Title: P3h4 Endoplasmic reticulum protein SC65 in Rattus norvegicus

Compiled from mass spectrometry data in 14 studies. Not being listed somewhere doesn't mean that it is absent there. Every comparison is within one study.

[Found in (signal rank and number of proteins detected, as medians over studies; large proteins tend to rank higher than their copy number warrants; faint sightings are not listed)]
RCS cells — rank 570 of 3400 (1 study)
bone marrow mesenchymal stromal cells — rank 1500 of 7300 (1 study)
C6 cells — rank 700 of 1300 (1 study)
cardiac fibroblasts — rank 1800 of 2800 (1 study)
R28 cells — rank 2300 of 4200 (1 study)
atrial cardiomyocytes — rank 2400 of 4400 (1 study)
astrocytes — rank 2200 of 3700 (1 study)
neurointermediate lobe of pituitary — rank 3500 of 7400 (2 studies, 3400 to 3500)
cardiomyocytes — rank 3800 of 5500 (1 study)
primitive heart tube — rank 4400 of 7100 (1 study)
INS-1E cells — rank 5700 of 10000 (1 study)
heart primordium — rank 5000 of 7200 (1 study)

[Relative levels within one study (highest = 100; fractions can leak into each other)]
fractions of INS-1E cells: nucleus 100, membranes 44, whole 29

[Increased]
Tbx18 transduction vs GFP transduction [neonatal rat ventricular myocytes in culture]: 1.7× (n=5)

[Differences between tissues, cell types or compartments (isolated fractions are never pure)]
cardiac fibroblasts vs cardiomyocytes [Rattus norvegicus]: 3.6× higher (n=3)
defect callus with scaffold vs contralateral bone, non-diabetic rats, 21 days [femoral bone tissue of rats]: 1.4× higher (n=4)
nucleus vs total lysate [Rattus norvegicus INS-1E cells]: 3.2× higher (n=3)